# Chromatin structure-remodeling complex subunit rsc1 (rsc1) in Schizosaccharomyces pombe

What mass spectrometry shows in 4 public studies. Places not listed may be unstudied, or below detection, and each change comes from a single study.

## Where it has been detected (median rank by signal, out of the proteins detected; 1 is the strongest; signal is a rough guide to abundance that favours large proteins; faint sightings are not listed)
  cultured cells [#2000 of 3600 (1 study)]

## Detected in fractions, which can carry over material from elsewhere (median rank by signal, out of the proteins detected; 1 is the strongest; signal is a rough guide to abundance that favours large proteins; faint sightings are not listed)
  cultured cells, culture medium [#670 of 2800 (1 study)]

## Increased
  phosphate-free medium for 12 h vs before starvation, in Schizosaccharomyces pombe whole-cell lysates: 1.3-fold

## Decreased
  phosphate starvation for 12 h vs phosphate-replete medium, in culture medium of Schizosaccharomyces pombe cells grown in defined synthetic medium for 12 h: 1.8-fold (n=3)

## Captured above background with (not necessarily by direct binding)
  Hap2-GFP pull-down vs untagged control, in anti-GFP pull-downs from fission yeast cells: quantified only in Hap2-GFP bait (n=3)
  Ino80-3HA pull-down vs untagged control, in anti-HA pull-downs from fission yeast cells: quantified only in Ino80-HA bait (n=3)